TG 14:1_16:0_16:0

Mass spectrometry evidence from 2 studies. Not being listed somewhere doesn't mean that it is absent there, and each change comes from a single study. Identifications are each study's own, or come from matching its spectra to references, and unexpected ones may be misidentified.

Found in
• blood plasma (Homo sapiens)  1 study
• lung (Mus musculus)  1 study
• lung (Mus musculus with Mycobacterium tuberculosis)  1 study